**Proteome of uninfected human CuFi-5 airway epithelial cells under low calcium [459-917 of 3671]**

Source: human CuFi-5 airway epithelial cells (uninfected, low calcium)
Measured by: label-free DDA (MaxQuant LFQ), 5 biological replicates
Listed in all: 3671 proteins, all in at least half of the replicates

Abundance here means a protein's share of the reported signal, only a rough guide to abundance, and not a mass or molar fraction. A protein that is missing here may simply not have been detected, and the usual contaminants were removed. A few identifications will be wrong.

Coronin-1C (CORO1C): 0.037%; Ubiquitin-like modifier-activating enzyme 1 (UBA1): 0.037%; Reticulocalbin-1 (RCN1): 0.037%; Dihydrolipoyl dehydrogenase, mitochondrial (DLD): 0.037%; Pentatricopeptide repeat-containing protein 1, mitochondrial (PTCD1): 0.037%; T-complex protein 1 subunit delta (CCT4): 0.037%; Peptidyl-prolyl cis-trans isomerase FKBP10 (FKBP10): 0.037%; Adenosylhomocysteinase (AHCY): 0.037%; Actin-related protein 3 (ACTR3): 0.037%; Cytochrome b-c1 complex subunit 7 (UQCRB): 0.036%; Vesicular integral-membrane protein VIP36 (LMAN2): 0.036%; Splicing factor U2AF 65 kDa subunit (U2AF2): 0.036%; Splicing factor U2AF 35 kDa subunit (U2AF1): 0.036%.
Fibroblast growth factor-binding protein 1 (FGFBP1): 0.036%; Far upstream element-binding protein 2 (KHSRP): 0.036%; Ribosomal protein L10 (RPL10): 0.036%; Protein S100-A14 (S100A14): 0.036%; Chromobox protein homolog 3 (CBX3): 0.036%; Parkinson disease protein 7 (PARK7): 0.036%; Cytochrome c oxidase subunit 6C (COX6C): 0.036%; T-complex protein 1 subunit eta (CCT7): 0.036%; Atlastin-3 (ATL3): 0.036%; Tricarboxylate transport protein, mitochondrial (SLC25A1): 0.036%; Mitochondrial import receptor subunit TOM40 homolog (TOMM40): 0.036%; Catechol O-methyltransferase (COMT): 0.036%; 2,4-dienoyl-CoA reductase [(3E)-enoyl-CoA-producing], mitochondrial (DECR1): 0.035%.
Signal recognition particle receptor subunit beta (SRPRB): 0.035%; Trifunctional purine biosynthetic protein adenosine-3 (GART): 0.035%; SERPINE1 mRNA-binding protein 1 (SERBP1): 0.035%; Ras-related protein Rab-2A (RAB2A): 0.035%; ATP synthase F(0) complex subunit e, mitochondrial (ATP5ME): 0.035%; Inosine-5'-monophosphate dehydrogenase 2 (IMPDH2): 0.035%; Neutral amino acid transporter B(0) (SLC1A5): 0.035%; Cell division control protein 42 homolog (CDC42): 0.035%; RNA-binding protein 14 (RBM14): 0.035%; Dihydrolipoyllysine-residue succinyltransferase component of 2-oxoglutarate dehydrogenase complex, mitochondrial (DLST): 0.035%; Guanine nucleotide-binding protein G(I)/G(S)/G(T) subunit beta-2 (GNB2): 0.035%; Nucleolar protein 56 (NOP56): 0.034%; Cytochrome c oxidase subunit 6B1 (COX6B1): 0.034%.
Emerin (EMD): 0.034%; Small ribosomal subunit protein eS17 (RPS17): 0.034%; Proliferating cell nuclear antigen (PCNA): 0.034%; Mitochondrial carrier homolog 2 (MTCH2): 0.034%; Proteasome subunit alpha type-6 (PSMA6): 0.034%; Cytochrome b-c1 complex subunit Rieske, mitochondrial (UQCRFS1/UQCRFS1P1): 0.033%; T-complex protein 1 subunit epsilon (CCT5): 0.033%; 14-3-3 protein gamma (YWHAG): 0.033%; MICOS complex subunit MIC19 (CHCHD3): 0.033%; Actin-related protein 2/3 complex subunit 4 (ARPC4): 0.033%; Transmembrane emp24 domain-containing protein 7 (TMED7): 0.033%; Large ribosomal subunit protein eL32 (RPL32): 0.033%; NADH-ubiquinone oxidoreductase 75 kDa subunit, mitochondrial (NDUFS1): 0.033%.
Electron transfer flavoprotein subunit beta (ETFB): 0.033%; MICOS complex subunit MIC60 (IMMT): 0.033%; Thioredoxin-related transmembrane protein 1 (TMX1): 0.033%; Peroxisomal bifunctional enzyme (EHHADH): 0.033%; Pyruvate dehydrogenase E1 component subunit beta, mitochondrial (PDHB): 0.033%; Surfeit locus protein 4 (SURF4): 0.033%; Very-long-chain enoyl-CoA reductase (TECR): 0.033%; Small nuclear ribonucleoprotein F (SNRPF): 0.033%; Large ribosomal subunit protein eL38 (RPL38): 0.032%; Guanine nucleotide-binding protein G(I)/G(S)/G(O) subunit gamma-12 (GNG12): 0.032%; Cytochrome c oxidase subunit 7A2, mitochondrial (COX7A2): 0.032%, seen in 3 of 5; Chromatin target of PRMT1 protein (CHTOP): 0.032%; Heme oxygenase 2 (HMOX2): 0.032%.
RNA 2'-O-methyltransferase FBLL1 (FBLL1): 0.032%; Treacle protein (TCOF1): 0.032%; Electron transfer flavoprotein subunit alpha, mitochondrial (ETFA): 0.032%; Ran-specific GTPase-activating protein (RANBP1): 0.032%; Nascent polypeptide-associated complex subunit alpha, muscle-specific form (NACA): 0.032%; Delta-1-pyrroline-5-carboxylate synthase (ALDH18A1): 0.032%; Importin subunit alpha-1 (KPNA2): 0.032%; Interferon-induced transmembrane protein 3 (IFITM3): 0.032%; SRA stem-loop-interacting RNA-binding protein, mitochondrial (SLIRP): 0.032%; F-actin-capping protein subunit beta (CAPZB): 0.032%; Serine/arginine-rich splicing factor 9 (SRSF9): 0.032%; DnaJ homolog subfamily B member 11 (DNAJB11): 0.032%; Activated RNA polymerase II transcriptional coactivator p15 (SUB1): 0.031%.
Putative ribosomal protein eL39-like 5 (RPL39P5/RPL39): 0.031%, seen in 4 of 5; 26S proteasome non-ATPase regulatory subunit 2 (PSMD2): 0.031%; Cartilage-associated protein (CRTAP): 0.031%; Sterol carrier protein 2 (SCP2): 0.031%; Prostaglandin E synthase 3 (PTGES3): 0.031%; Persulfide dioxygenase ETHE1, mitochondrial (ETHE1): 0.031%; Transmembrane protein 43 (TMEM43): 0.031%; Small ribosomal subunit protein uS14 (RPS29): 0.031%; Alkyldihydroxyacetonephosphate synthase, peroxisomal (AGPS): 0.031%; Extended synaptotagmin-1 (ESYT1): 0.031%; Aconitate hydratase, mitochondrial (ACO2): 0.031%; Regulator of chromosome condensation (RCC1): 0.031%; Sterol-4-alpha-carboxylate 3-dehydrogenase, decarboxylating (NSDHL): 0.031%.
Integrin beta-4 (ITGB4): 0.031%; Peroxiredoxin-6 (PRDX6): 0.031%; Heterogeneous nuclear ribonucleoprotein U-like protein 2 (HNRNPUL2): 0.031%; Proteasome subunit alpha type-5 (PSMA5): 0.031%; Peptidyl-prolyl cis-trans isomerase FKBP2 (FKBP2): 0.031%; Rho GDP-dissociation inhibitor 1 (ARHGDIA): 0.031%; Large ribosomal subunit protein eL36 (RPL36): 0.031%; Proliferation-associated protein 2G4 (PA2G4): 0.031%; Serine/arginine-rich splicing factor 2 (SRSF2): 0.03%; Ras-related protein Rab-14 (RAB14): 0.03%; Acyl-CoA-binding protein (DBI): 0.03%; Peptidyl-prolyl cis-trans isomerase E (PPIE): 0.03%; Actin-related protein 2 (ACTR2): 0.03%.
Neuron navigator 1 (NAV1): 0.03%; Tubulin beta-6 chain (TUBB6): 0.03%; Spectrin alpha chain, non-erythrocytic 1 (SPTAN1): 0.03%; Lysosome membrane protein 2 (SCARB2): 0.03%; Translationally-controlled tumor protein (TPT1): 0.03%; ADP-ribosylation factor-like protein 8B (ARL8B): 0.03%; Cell cycle and apoptosis regulator protein 2 (CCAR2): 0.03%; Splicing factor 3B subunit 3 (SF3B3): 0.03%; SET nuclear proto-oncogene (SET): 0.03%; ADP-ribosylation factor 4 (ARF4): 0.03%; Talin-1 (TLN1): 0.03%; Protein LYRIC (MTDH): 0.03%; Splicing factor 3B subunit 1 (SF3B1): 0.03%.
Acetyl-CoA acetyltransferase, cytosolic (ACAT2): 0.03%; Collagen alpha-1(XVII) chain (COL17A1): 0.029%; Beta-hexosaminidase subunit beta (HEXB): 0.029%; SAP domain-containing ribonucleoprotein (SARNP): 0.029%; Dynein light chain 2, cytoplasmic (DYNLL2): 0.029%; Nucleobindin-1 (NUCB1): 0.029%; Serine/arginine repetitive matrix protein 2 (SRRM2): 0.029%; Bcl-2-associated transcription factor 1 (BCLAF1): 0.029%; PDZ and LIM domain protein 1 (PDLIM1): 0.029%; Small ribosomal subunit protein eS21 (RPS21): 0.029%; Glucose-6-phosphate 1-dehydrogenase (G6PD): 0.029%; Protein canopy homolog 2 (CNPY2): 0.029%; Succinyl-CoA:3-ketoacid coenzyme A transferase 1, mitochondrial (OXCT1): 0.029%.
Ribosome biogenesis protein BRX1 homolog (BRIX1): 0.029%; Integrin alpha-3 (ITGA3): 0.029%; GrpE protein homolog 1, mitochondrial (GRPEL1): 0.029%; Signal peptidase complex subunit 1 (SPCS1): 0.028%; Signal recognition particle 14 kDa protein (SRP14): 0.028%; RNA-binding protein EWS (EWSR1): 0.028%; Heterochromatin protein 1-binding protein 3 (HP1BP3): 0.028%; Pre-mRNA-processing-splicing factor 8 (PRPF8): 0.028%; Adenosine 5'-monophosphoramidase HINT1 (HINT1): 0.028%; Eukaryotic translation initiation factor 2 subunit 3 (EIF2S3/EIF2S3B): 0.028%; Protein mago nashi homolog 2 (MAGOHB): 0.028%; Mitochondrial adenyl nucleotide antiporter SLC25A24 (SLC25A24): 0.028%; RNA-binding protein 8A (RBM8A): 0.028%.
Protein SEC13 homolog (SEC13): 0.028%; Aldo-keto reductase family 1 member A1 (AKR1A1): 0.028%; Putative divalent cation/proton antiporter TMEM165 (TMEM165): 0.028%; LRP chaperone MESD (MESD): 0.028%; MARCKS-related protein (MARCKSL1): 0.028%; Glucose-6-phosphate isomerase (GPI): 0.028%; Nucleolar protein 58 (NOP58): 0.028%; Mitochondrial proton/calcium exchanger protein (LETM1): 0.028%; Cell surface glycoprotein MUC18 (MCAM): 0.028%; NADH dehydrogenase [ubiquinone] iron-sulfur protein 2, mitochondrial (NDUFS2): 0.028%; Succinate--CoA ligase [ADP/GDP-forming] subunit alpha, mitochondrial (SUCLG1): 0.028%; Cystatin-B (CSTB): 0.028%; Spectrin beta chain, non-erythrocytic 1 (SPTBN1): 0.028%.
Myoferlin (MYOF): 0.028%; Transmembrane protein 14C (TMEM14C): 0.027%; Ganglioside GM2 activator (GM2A): 0.027%; Succinate dehydrogenase [ubiquinone] iron-sulfur subunit, mitochondrial (SDHB): 0.027%; Glutathione S-transferase 3, mitochondrial (MGST3): 0.027%; Scaffold attachment factor B2 (SAFB2): 0.027%; Proteasome subunit beta type-5 (PSMB5): 0.027%; Splicing factor 3A subunit 1 (SF3A1): 0.027%; Reticulon-3 (RTN3): 0.027%; Glycogen phosphorylase, brain form (PYGB): 0.027%; Lanosterol synthase (LSS): 0.027%; Peroxiredoxin-2 (PRDX2): 0.027%; Acetyl-CoA acetyltransferase, mitochondrial (ACAT1): 0.027%.
Destrin (DSTN): 0.027%; Amine oxidase [flavin-containing] A (MAOA): 0.027%; Aspartate--tRNA ligase, cytoplasmic (DARS1): 0.027%; Thyroid hormone receptor-associated protein 3 (THRAP3): 0.027%; Very long-chain specific acyl-CoA dehydrogenase, mitochondrial (ACADVL): 0.027%; Phosphatidylethanolamine-binding protein 1 (PEBP1): 0.027%; Integrin alpha-2 (ITGA2): 0.027%; FAS-associated factor 2 (FAF2): 0.026%; GTPase HRas (HRAS): 0.026%; Ran GTPase-activating protein 1 (RANGAP1): 0.026%; Stress-induced-phosphoprotein 1 (STIP1): 0.026%; Signal recognition particle 9 kDa protein (SRP9): 0.026%; Procollagen-lysine,2-oxoglutarate 5-dioxygenase 1 (PLOD1): 0.026%.
Proteasome subunit beta type-6 (PSMB6): 0.026%; Delta(3,5)-Delta(2,4)-dienoyl-CoA isomerase, mitochondrial (ECH1): 0.026%; Proteasome subunit alpha type-7 (PSMA7): 0.026%; Ras-related protein R-Ras (RRAS): 0.026%; Proteasome subunit alpha type-4 (PSMA4): 0.026%; Cysteine-rich protein 2 (CRIP2): 0.026%; Double-stranded RNA-specific adenosine deaminase (ADAR): 0.026%; Glycine cleavage system H protein, mitochondrial (GCSH): 0.026%; Caprin-1 (CAPRIN1): 0.026%; Unconventional myosin-Ib (MYO1B): 0.026%; Nucleoprotein TPR (TPR): 0.026%; Serine/threonine-protein phosphatase 2A 65 kDa regulatory subunit A alpha isoform (PPP2R1A): 0.026%; ATP-dependent RNA helicase DDX18 (DDX18): 0.026%.
Lupus La protein (SSB): 0.026%; PRA1 family protein 3 (ARL6IP5): 0.026%; Tumor protein D54 (TPD52L2): 0.026%; AP-2 complex subunit beta (AP2B1): 0.026%; Ubiquitin carboxyl-terminal hydrolase 36 (USP36): 0.026%; Cytochrome c1, heme protein, mitochondrial (CYC1): 0.026%; Poly(U)-binding-splicing factor PUF60 (PUF60): 0.025%; Solute carrier family 2, facilitated glucose transporter member 1 (SLC2A1): 0.025%; Cytochrome b-c1 complex subunit 9 (UQCR10): 0.025%; Aldehyde dehydrogenase, mitochondrial (ALDH2): 0.025%; Far upstream element-binding protein 1 (FUBP1): 0.025%; 116 kDa U5 small nuclear ribonucleoprotein component (EFTUD2): 0.025%; Small COPII coat GTPase SAR1A (SAR1A): 0.025%.
Mitochondrial import inner membrane translocase subunit Tim13 (TIMM13): 0.025%; 6-phosphogluconate dehydrogenase, decarboxylating (PGD): 0.025%; Endoplasmic reticulum-Golgi intermediate compartment protein 1 (ERGIC1): 0.025%; NADH dehydrogenase [ubiquinone] iron-sulfur protein 6, mitochondrial (NDUFS6): 0.025%; Vesicle-associated membrane protein 3 (VAMP3): 0.025%; Synaptophysin like 1 (SYPL1): 0.025%; Actin-related protein 2/3 complex subunit 1A (A0A1W2PNV4): 0.025%; Retinaldehyde dehydrogenase 3 (ALDH1A3): 0.025%; Ferritin heavy chain (FTH1): 0.025%; Very-long-chain (3R)-3-hydroxyacyl-CoA dehydratase 3 (HACD3): 0.025%; Chromodomain-helicase-DNA-binding protein 4 (CHD4): 0.025%; Small ribosomal subunit protein uS2m (MRPS2): 0.025%; Transaldolase (TALDO1): 0.025%.
Actin-related protein 2/3 complex subunit 1B (ARPC1B): 0.025%; Heat shock 70 kDa protein 4 (HSPA4): 0.025%; Sodium/potassium-transporting ATPase subunit beta-1 (ATP1B1): 0.025%; Acyl-coenzyme A thioesterase 9, mitochondrial (ACOT9): 0.025%; Nuclear migration protein nudC (NUDC): 0.025%; Galectin-3 (LGALS3): 0.025%; Junction plakoglobin (JUP): 0.025%; Actin-related protein 2/3 complex subunit 5 (ARPC5): 0.025%; Coatomer subunit alpha (COPA): 0.025%; Glutathione S-transferase kappa 1 (GSTK1): 0.025%; HLA class I histocompatibility antigen, C alpha chain (HLA-C): 0.025%; Major prion protein (PRNP): 0.025%; Synaptic vesicle membrane protein VAT-1 homolog (VAT1): 0.025%.
Polyadenylate-binding protein 2 (PABPN1): 0.025%; Protein arginine N-methyltransferase 1 (PRMT1): 0.025%; Heterogeneous nuclear ribonucleoprotein U-like protein 1 (HNRNPUL1): 0.025%; Calcium load-activated calcium channel (TMCO1): 0.025%; U2 small nuclear ribonucleoprotein A' (SNRPA1): 0.025%; Prenylcysteine oxidase 1 (PCYOX1): 0.024%; Src substrate cortactin (CTTN): 0.024%; Small ribosomal subunit protein mS35 (MRPS35): 0.024%; Mitochondrial import receptor subunit TOM22 homolog (TOMM22): 0.024%; Signal peptidase complex subunit 3 (SPCS3): 0.024%; Cytochrome b-c1 complex subunit 6, mitochondrial (UQCRH): 0.024%; U5 small nuclear ribonucleoprotein 200 kDa helicase (SNRNP200): 0.024%; Histone deacetylase 1 (HDAC1): 0.024%.
Carbonyl reductase [NADPH] 1 (CBR1): 0.024%; Ras-related C3 botulinum toxin substrate 2 (RAC2): 0.024%; GTP-binding protein 4 (GTPBP4): 0.024%; Tubulin alpha-4A chain (TUBA4A): 0.024%; Bifunctional glutamate/proline--tRNA ligase (EPRS1): 0.024%; Histone H1.0 (H1-0): 0.024%; Ras-related protein Ral-A (RALA): 0.024%; Lactoylglutathione lyase (GLO1): 0.024%; Microtubule-associated protein 4 (MAP4): 0.024%; Ras GTPase-activating-like protein IQGAP1 (IQGAP1): 0.024%; Kinectin (KTN1): 0.024%; High mobility group protein B3 (HMGB3): 0.024%; NAD(P)H dehydrogenase [quinone] 1 (NQO1): 0.024%.
Transmembrane 9 superfamily member 2 (TM9SF2): 0.024%; Vesicle-trafficking protein SEC22b (SEC22B): 0.024%; NADH dehydrogenase [ubiquinone] 1 alpha subcomplex subunit 5 (NDUFA5): 0.024%; Isocitrate dehydrogenase [NADP], mitochondrial (IDH2): 0.024%; Y-box-binding protein 3 (YBX3): 0.024%; Desmoglein-2 (DSG2): 0.024%; Signal peptidase complex subunit 2 (SPCS2): 0.024%; Nucleoplasmin-3 (NPM3): 0.024%; Parafibromin (CDC73): 0.024%; Septin-9 (SEPTIN9): 0.023%; H/ACA ribonucleoprotein complex subunit DKC1 (DKC1): 0.023%; ATP-dependent RNA helicase DHX15 (DHX15): 0.023%; ATPase family AAA domain-containing protein 3A (ATAD3A): 0.023%.
Ankyrin repeat and LEM domain-containing protein 2 (ANKLE2): 0.023%; Tropomyosin beta chain (TPM2): 0.023%; RuvB-like 1 (RUVBL1): 0.023%; Splicing factor 3B subunit 2 (SF3B2): 0.023%; Malate dehydrogenase, cytoplasmic (MDH1): 0.023%; Torsin-1A-interacting protein 2 (TOR1AIP2): 0.023%; Glutathione S-transferase omega-1 (GSTO1): 0.023%; Dihydropyrimidinase-related protein 2 (DPYSL2): 0.023%; 2-oxoglutarate dehydrogenase complex component E1 (OGDH): 0.023%; Proteasome subunit beta type-4 (PSMB4): 0.023%; Actin-related protein 2/3 complex subunit 2 (ARPC2): 0.023%; 14-3-3 protein eta (YWHAH): 0.023%; CD109 antigen (CD109): 0.023%.
General transcription factor 3C polypeptide 1 (GTF3C1): 0.023%; TAR DNA-binding protein 43 (TARDBP): 0.023%; Retinol dehydrogenase 11 (RDH11): 0.023%; Myb-binding protein 1A (MYBBP1A): 0.023%; Cytoplasmic dynein 1 heavy chain 1 (DYNC1H1): 0.023%; Stathmin (STMN1): 0.023%; Epidermal growth factor receptor (EGFR): 0.023%; Poly [ADP-ribose] polymerase 1 (PARP1): 0.023%; Fatty acid-binding protein 5 (FABP5): 0.023%; Mitochondrial antiviral-signaling protein (MAVS): 0.023%; Transcription factor BTF3 (BTF3): 0.023%; ATP-dependent RNA helicase DDX3X (DDX3X): 0.023%; Rab GDP dissociation inhibitor beta (GDI2): 0.023%.
Low-density lipoprotein receptor (LDLR): 0.023%; Protein transport protein Sec61 subunit gamma (SEC61G): 0.023%; Glutamine amidotransferase-like class 1 domain-containing protein 3, mitochondrial (GATD3): 0.023%; 26S proteasome non-ATPase regulatory subunit 4 (PSMD4): 0.022%; Histone H1.10 (H1-10): 0.022%; Guanine nucleotide-binding protein G(i) subunit alpha-3 (GNAI3): 0.022%; Succinate--CoA ligase [ADP-forming] subunit beta, mitochondrial (SUCLA2): 0.022%; Small ubiquitin-related modifier 1 (SUMO1): 0.022%; Stearoyl-CoA desaturase (SCD): 0.022%; Mitochondrial import receptor subunit TOM20 homolog (TOMM20): 0.022%, seen in 4 of 5; Calcyclin-binding protein (CACYBP): 0.022%; DAZ-associated protein 1 (DAZAP1): 0.022%; Probable rRNA-processing protein EBP2 (EBNA1BP2): 0.022%.
Ladinin-1 (LAD1): 0.022%; Bifunctional methylenetetrahydrofolate dehydrogenase/cyclohydrolase, mitochondrial (MTHFD2): 0.022%; Laminin subunit gamma-1 (LAMC1): 0.022%; Adenosine 5'-monophosphoramidase HINT2 (HINT2): 0.022%; Nicotinamide phosphoribosyltransferase (NAMPT): 0.022%; Serum paraoxonase/arylesterase 2 (PON2): 0.022%; SNW domain-containing protein 1 (SNW1): 0.022%; ATP-dependent 6-phosphofructokinase, platelet type (PFKP): 0.022%; Signal recognition particle subunit SRP68 (SRP68): 0.022%; Dihydrolipoyllysine-residue acetyltransferase component of pyruvate dehydrogenase complex, mitochondrial (DLAT): 0.022%; Cleavage and polyadenylation specificity factor subunit 5 (NUDT21): 0.022%; U1 small nuclear ribonucleoprotein 70 kDa (SNRNP70): 0.022%; Proteasome subunit alpha type-3 (PSMA3): 0.022%.
Peptidyl-prolyl cis-trans isomerase-like 1 (PPIL1): 0.022%; Epoxide hydrolase 1 (EPHX1): 0.022%; Pyruvate dehydrogenase E1 component subunit alpha, somatic form, mitochondrial (PDHA1): 0.022%; Proteasome subunit beta type-1 (PSMB1): 0.022%; Chloride intracellular channel protein 4 (CLIC4): 0.022%; High mobility group protein HMGI-C (HMGA2): 0.022%; Actin-like protein 6A (ACTL6A): 0.022%; ATP-citrate synthase (ACLY): 0.022%; RNA-binding protein 27 (RBM27): 0.022%; Small ribosomal subunit protein uS19 (RPS15): 0.022%; Eukaryotic translation initiation factor 2 subunit 1 (EIF2S1): 0.022%; Pyrroline-5-carboxylate reductase 1, mitochondrial (PYCR1): 0.022%; Small nuclear ribonucleoprotein G (SNRPG/SNRPGP15): 0.022%.
Palmitoyl-protein thioesterase 1 (PPT1): 0.022%; Protein PML (PML): 0.022%; NADH dehydrogenase [ubiquinone] flavoprotein 2, mitochondrial (NDUFV2): 0.022%; Torsin-1A-interacting protein 1 (TOR1AIP1): 0.022%; Far upstream element-binding protein 3 (FUBP3): 0.022%; Actin-related protein 2/3 complex subunit 3 (ARPC3): 0.021%; Macrophage-capping protein (CAPG): 0.021%; Phosphatidylinositol-binding clathrin assembly protein (PICALM): 0.021%; 26S proteasome non-ATPase regulatory subunit 1 (PSMD1): 0.021%; Mitochondrial import receptor subunit TOM70 (TOMM70): 0.021%; RuvB-like 2 (RUVBL2): 0.021%; UDP-glucose:glycoprotein glucosyltransferase 1 (UGGT1): 0.021%; Ras GTPase-activating protein-binding protein 2 (G3BP2): 0.021%.
Small ribosomal subunit protein uS17m (MRPS17): 0.021%; Ras-related protein Rab-32 (RAB32): 0.021%; Guanine nucleotide-binding protein G(s) subunit alpha isoforms XLas (GNAS): 0.021%; Nuclear pore complex protein Nup155 (NUP155): 0.021%; Glycerol-3-phosphate dehydrogenase, mitochondrial (GPD2): 0.021%; 26S proteasome regulatory subunit 8 (PSMC5): 0.021%; Ubiquitin-conjugating enzyme E2 variant 1 (UBE2V1): 0.021%; Junctional adhesion molecule A (F11R): 0.021%; NADH dehydrogenase [ubiquinone] 1 alpha subcomplex subunit 13 (NDUFA13): 0.021%; Thioredoxin domain-containing protein 17 (TXNDC17): 0.021%; NADH dehydrogenase [ubiquinone] 1 alpha subcomplex subunit 8 (NDUFA8): 0.021%; Acetyl-coenzyme A transporter 1 (SLC33A1): 0.021%, seen in 4 of 5; NADH dehydrogenase [ubiquinone] 1 beta subcomplex subunit 10 (NDUFB10): 0.021%.
BOS complex subunit NCLN (NCLN): 0.021%; Catenin beta-1 (CTNNB1): 0.021%; Protein RER1 (RER1): 0.02%; AP-2 complex subunit mu (AP2M1): 0.02%; Calpain small subunit 1 (CAPNS1): 0.02%; Citron Rho-interacting kinase (CIT): 0.02%; V-type proton ATPase subunit B, brain isoform (ATP6V1B2): 0.02%; CD166 antigen (ALCAM): 0.02%; E3 SUMO-protein ligase RanBP2 (RANBP2): 0.02%; Sideroflexin-3 (SFXN3): 0.02%; NADH dehydrogenase [ubiquinone] iron-sulfur protein 4, mitochondrial (NDUFS4): 0.02%; Elongation factor Ts, mitochondrial (TSFM): 0.02%; Vigilin (HDLBP): 0.02%.
Histone deacetylase 2 (HDAC2): 0.02%; Apoptosis-inducing factor 1, mitochondrial (AIFM1): 0.02%; DDRGK domain-containing protein 1 (DDRGK1): 0.02%; 5'-nucleotidase (NT5E): 0.02%; Nuclear pore complex protein Nup93 (NUP93): 0.02%; NADH dehydrogenase [ubiquinone] iron-sulfur protein 3, mitochondrial (NDUFS3): 0.02%; Pinin (PNN): 0.02%; Dolichyl-diphosphooligosaccharide--protein glycosyltransferase subunit DAD1 (DAD1): 0.02%; Protein-L-isoaspartate(D-aspartate) O-methyltransferase (PCMT1): 0.02%; Monocarboxylate transporter 1 (SLC16A1): 0.02%; Apoptosis inhibitor 5 (API5): 0.02%; 28S rRNA (cytosine(4447)-C(5))-methyltransferase (NOP2): 0.02%; Annexin A3 (ANXA3): 0.02%.
Clathrin light chain B (CLTB): 0.02%; Retinoid-inducible serine carboxypeptidase (SCPEP1): 0.02%; WD repeat-containing protein 1 (WDR1): 0.02%; Bromodomain adjacent to zinc finger domain protein 1A (BAZ1A): 0.02%; Purine nucleoside phosphorylase (PNP): 0.02%; Probable ATP-dependent RNA helicase DDX23 (DDX23): 0.02%; NADH dehydrogenase [ubiquinone] 1 beta subcomplex subunit 9 (NDUFB9): 0.02%; Caveolae-associated protein 3 (CAVIN3): 0.02%; PAT complex subunit CCDC47 (CCDC47): 0.02%; Transmembrane protein 205 (TMEM205): 0.02%; Septin-2 (SEPTIN2): 0.02%; Cytochrome c oxidase copper chaperone (COX17): 0.02%; Catenin delta-1 (CTNND1): 0.02%.
Caldesmon (CALD1): 0.02%; NADH dehydrogenase [ubiquinone] flavoprotein 1, mitochondrial (NDUFV1): 0.02%; Calpain-1 catalytic subunit (CAPN1): 0.02%; Progranulin (GRN): 0.02%; Glutathione peroxidase 1 (GPX1): 0.02%; U3 small nucleolar RNA-associated protein 18 homolog (UTP18): 0.02%; Prosaposin (PSAP): 0.02%; Eukaryotic translation initiation factor 3 subunit B (EIF3B): 0.02%; Hydroxyacyl-coenzyme A dehydrogenase, mitochondrial (HADH): 0.02%; U1 small nuclear ribonucleoprotein C (SNRPC): 0.02%; U3 small nucleolar RNA-interacting protein 2 (RRP9): 0.02%; Serine/threonine-protein phosphatase PP1-beta catalytic subunit (PPP1CB): 0.02%; Lanosterol 14-alpha demethylase (CYP51A1): 0.02%.
Metastasis-associated protein MTA2 (MTA2): 0.019%; Isocitrate dehydrogenase [NAD] subunit alpha, mitochondrial (IDH3A): 0.019%; NADH dehydrogenase [ubiquinone] 1 alpha subcomplex subunit 7 (NDUFA7): 0.019%; Reactive oxygen species modulator 1 (ROMO1): 0.019%; BOS complex subunit NOMO2 (NOMO2/NOMO3): 0.019%; Ubiquitin-conjugating enzyme E2 N (UBE2N/UBE2NL): 0.019%; Etoposide-induced protein 2.4 homolog (EI24): 0.019%; Scavenger receptor class B member 1 (SCARB1): 0.019%; Corrinoid adenosyltransferase MMAB (MMAB): 0.019%; DNA repair nuclease/redox regulator APEX1 (APEX1): 0.019%; Signal peptidase complex catalytic subunit SEC11A (SEC11A): 0.019%; Scaffold attachment factor B1 (SAFB): 0.019%; Polyribonucleotide nucleotidyltransferase 1, mitochondrial (PNPT1): 0.019%.
Transcription elongation regulator 1 (TCERG1): 0.019%; Polypeptide N-acetylgalactosaminyltransferase 2 (GALNT2): 0.019%; Transcription factor A, mitochondrial (TFAM): 0.019%; Ribosomal RNA small subunit methyltransferase NEP1 (EMG1): 0.019%; Annexin A6 (ANXA6): 0.019%; Apoptotic chromatin condensation inducer in the nucleus (ACIN1): 0.019%; MKI67 FHA domain-interacting nucleolar phosphoprotein (NIFK): 0.019%; WD repeat-containing protein 43 (WDR43): 0.019%; Protein NDRG1 (NDRG1): 0.019%; Endoplasmic reticulum aminopeptidase 2 (ERAP2): 0.019%; Exosome RNA helicase MTR4 (MTREX): 0.019%; Tenascin (TNC): 0.019%; Large ribosomal subunit protein mL37 (MRPL37): 0.019%.
Ragulator complex protein LAMTOR1 (LAMTOR1): 0.019%; Reticulocalbin-2 (RCN2): 0.019%; Desmoplakin (DSP): 0.019%; RNA-binding protein 39 (RBM39): 0.019%; Inorganic pyrophosphatase (PPA1): 0.019%; mRNA turnover protein 4 homolog (MRTO4): 0.019%; Delta(14)-sterol reductase LBR (LBR): 0.019%; SWI/SNF-related matrix-associated actin-dependent regulator of chromatin subfamily A member 5 (SMARCA5): 0.019%; Vesicle-associated membrane protein 8 (VAMP8): 0.019%; GDP-fucose protein O-fucosyltransferase 1 (POFUT1): 0.019%; NPC intracellular cholesterol transporter 1 (NPC1): 0.019%; Ephrin type-A receptor 2 (EPHA2): 0.019%; RNA-binding protein with serine-rich domain 1 (RNPS1): 0.019%.
Long-chain-fatty-acid--CoA ligase 4 (ACSL4): 0.019%; Splicing factor 3A subunit 3 (SF3A3): 0.019%; Coactosin-like protein (COTL1): 0.019%; RNA-binding protein 25 (RBM25): 0.019%.